# SAOUHSC_00827 – Histidine phosphatase family protein, Staphylococcus aureus

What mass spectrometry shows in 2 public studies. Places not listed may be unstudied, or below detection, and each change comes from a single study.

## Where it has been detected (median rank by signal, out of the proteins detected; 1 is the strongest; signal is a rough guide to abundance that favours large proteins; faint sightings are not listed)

- cultured cells | #1100 of 1600 (1 study)

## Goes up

- sorafenib-resistant isolate (3rd) vs wild type — Staphylococcus aureus NCTC 8325 cells grown in B medium — 2.5x (n=4)

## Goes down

- 0.39 µM I16 vs DMSO, stationary phase — Staphylococcus aureus NCTC 8325 cultures in stationary growth phase — 3.7x (n=3)
- 3.13 µM I16 vs DMSO, stationary phase — Staphylococcus aureus NCTC 8325 cultures in stationary growth phase — 9.7x (n=3)